Title: CYP21-4 (Peptidyl-prolyl cis-trans isomerase CYP21-4), Arabidopsis thaliana

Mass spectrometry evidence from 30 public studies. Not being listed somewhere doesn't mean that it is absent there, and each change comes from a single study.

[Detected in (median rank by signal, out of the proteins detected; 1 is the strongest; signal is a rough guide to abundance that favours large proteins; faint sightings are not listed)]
- seed  #1400 of 7800 (1 study)
- root  #1600 of 7100 (4 studies, 1000 to 1900)
- dry seed  #1100 of 2800 (1 study)
- seedling  #2000 of 5000 (8 studies, middle half 1800 to 2800)
- shoot  #2300 of 6000 (3 studies, 2000 to 2500)
- cell suspension culture  #2100 of 4800 (1 study)
- whole plant  #2200 of 4600 (5 studies, 2000 to 3100)
- rosette  #2200 of 4600 (2 studies, 2200 to 2300)
- leaf  #2200 of 3700 (3 studies, 2100 to 2600)
- cultured cells  #2600 of 5100 (2 studies, 1800 to 3500)
- mature pollen  #2500 of 3700 (1 study)

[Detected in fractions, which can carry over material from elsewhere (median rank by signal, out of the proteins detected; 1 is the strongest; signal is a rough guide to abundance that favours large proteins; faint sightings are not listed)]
- seed, monosomes  #400 of 6300 (1 study)
- root, plasma membrane  #420 of 4800 (1 study)
- seed, polysomes  #540 of 5300 (1 study)
- chloroplasts  #750 of 3700 (1 study)

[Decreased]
- imbibed (48 h) vs after-ripened seeds, monosomal fraction, in seeds of Arabidopsis thaliana accession Col-0: 5.2x (n=3)
- imbibed (48 h) vs after-ripened seeds, monosomal fraction, in seeds of Arabidopsis thaliana accession Cvi-0: 4.7x (n=3)
- nitrogen starvation vs control with nitrogen, in atg7 knockout, in Arabidopsis thaliana plants: 2x (n=4)